== ARL6IP5 PRA1 family protein 3 in Bos taurus ==

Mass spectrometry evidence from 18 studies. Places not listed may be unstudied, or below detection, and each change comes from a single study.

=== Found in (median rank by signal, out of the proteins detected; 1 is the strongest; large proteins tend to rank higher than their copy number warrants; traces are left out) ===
  granulosa cells	rank 350 of 4100 (1 study)
  myoblasts	rank 550 of 4800 (1 study)
  submandibular gland	rank 620 of 3100 (1 study)
  peripheral blood lymphocytes	rank 500 of 1900 (1 study)
  cumulus cells	rank 660 of 2100 (1 study)
  milk somatic cells	rank 630 of 1500 (1 study)
  endometrial epithelial cells	rank 720 of 1700 (1 study)
  anterior pituitary	rank 1100 of 3800 (1 study)
  kidney	rank 1300 of 5200 (1 study)
  cerebral cortex	rank 740 of 1200 (1 study)
  testis	rank 1500 of 4400 (1 study)
  corpus luteum	rank 970 of 1700 (1 study)
  soft palate epithelial cells (Bos taurus with Foot-and-mouth disease virus)	rank 1200 of 2400 (1 study)
  arcuate nucleus	rank 1800 of 4300 (1 study)
  rumen epithelium	rank 1600 of 3000 (1 study)

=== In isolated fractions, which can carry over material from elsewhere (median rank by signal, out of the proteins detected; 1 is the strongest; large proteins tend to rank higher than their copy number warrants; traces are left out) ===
  heart, mitochondria	rank 400 of 3500 (1 study)
  lens cortex, insoluble fraction	rank 270 of 1200 (1 study)
  rod outer segments, membranes	rank 660 of 2900 (1 study)

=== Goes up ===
  conventional differentiation medium vs undifferentiated myoblasts in myoblast medium, in primary bovine myoblast lines derived from skeletal muscle and expanded in culture: 2.1-fold (n=2)